## Proximity proteome of MIB1-APEX2 versus an APEX2-mKate control in uninfected human Hap1 cells

MIB1 is an E3 ubiquitin ligase that ubiquitinates Notch ligands and regulates centriolar satellite proteins. MIB1-knockout Hap1 cells were reconstituted with MIB1 fused to the peroxidase APEX2, or with APEX2-mKate as a background control, and were left uninfected. A short hydrogen peroxide pulse let APEX2 biotinylate proteins close to the bait, and these were then captured on streptavidin.

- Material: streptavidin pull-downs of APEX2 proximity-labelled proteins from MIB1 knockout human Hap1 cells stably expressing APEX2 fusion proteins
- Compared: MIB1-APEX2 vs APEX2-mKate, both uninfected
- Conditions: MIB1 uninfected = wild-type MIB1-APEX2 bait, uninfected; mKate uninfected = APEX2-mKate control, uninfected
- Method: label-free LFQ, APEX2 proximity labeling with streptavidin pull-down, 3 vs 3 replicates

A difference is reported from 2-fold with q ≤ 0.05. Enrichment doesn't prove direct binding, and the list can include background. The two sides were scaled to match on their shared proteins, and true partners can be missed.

Of 904 proteins compared, 20 were enriched.

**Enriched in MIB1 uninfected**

| gene name | protein id | protein | fold |
| --- | --- | --- | --- |
| MIB1 | Q86YT6 | E3 ubiquitin-protein ligase MIB1 | 150x |
| CEP131 | Q9UPN4 | Centrosomal protein of 131 kDa | 70x |
| CCDC14 | Q49A88 | Coiled-coil domain-containing protein 14 | 10x |
| PCM1 | Q15154 | Pericentriolar material 1 protein | 6.6x |
| RPL32 | P62910 | Large ribosomal subunit protein eL32 | 3.9x |
| AKAP9 | Q99996 | A-kinase anchor protein 9 | 3.8x |
| ANK3 | Q12955 | Ankyrin-3 | 3.5x |
| DROSHA | Q9NRR4 | Ribonuclease 3 | 2.9x |
| CYP51A1 | Q16850 | Lanosterol 14-alpha demethylase | 2.7x |
| H1-4/H1-3 | P10412 | Histone H1.4 | 2.7x |
| FAU | P62861 | Ubiquitin-like FUBI-ribosomal protein eS30 fusion protein | 2.6x |
| PCLAF | Q15004 | PCNA-associated factor | 2.5x |
| PDIA3 | P30101 | Protein disulfide-isomerase A3 | 2.5x |
| H2AC14/H2AC12/H2AJ/… | Q99878 | Histone H2A type 1-J | 2.2x |
| CHORDC1 | Q9UHD1 | Cysteine and histidine-rich domain-containing protein 1 | 2.2x |
| GOLGB1 | Q14789 | Golgin subfamily B member 1 | 2.2x |
| FADS1 | O60427 | Acyl-CoA (8-3)-desaturase | 2.1x |
| TRA2B | P62995 | Transformer-2 protein homolog beta | 2.1x |
| PCMT1 | P22061 | Protein-L-isoaspartate(D-aspartate) O-methyltransferase | 2.1x |
| FADS2 | O95864 | Acyl-CoA 6-desaturase | 2x |

MIB1 itself is the most enriched protein, as expected for the fused bait, which also self-labels. It is followed by CEP131, CCDC14 and the centriolar satellite scaffold PCM1, together with AKAP9. Histones and ribosomal proteins also show modest enrichment, which may reflect nonspecific labelling of abundant proteins.